**LGALSL, Galectin in Macaca mulatta [F6QMT0]**

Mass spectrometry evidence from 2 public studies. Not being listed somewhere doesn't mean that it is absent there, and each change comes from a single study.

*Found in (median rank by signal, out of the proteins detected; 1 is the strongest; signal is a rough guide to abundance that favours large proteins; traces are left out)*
- superior temporal gyrus: no. 790 of 6000 (1 study)
- frontal pole: no. 940 of 6000 (1 study)
- supramarginal gyrus: no. 950 of 6200 (1 study)
- hypothalamus: no. 950 of 6100 (1 study)
- primary visual cortex: no. 670 of 1200 (1 study)
- hippocampus: no. 1600 of 5800 (1 study)
- skin of back: no. 1700 of 5300 (1 study)
- entorhinal cortex: no. 880 of 1300 (1 study)
- femoral vein: no. 1500 of 3300 (1 study)
- femoral artery: no. 1900 of 3500 (1 study)
- facial skin: no. 2000 of 3400 (1 study)
- adrenal gland: no. 3100 of 7100 (1 study)
- pituitary gland: no. 3400 of 7200 (1 study)
- uterus: no. 3000 of 4800 (1 study)
- fallopian tube: no. 3700 of 6400 (1 study)
- kidney: no. 3900 of 5900 (1 study)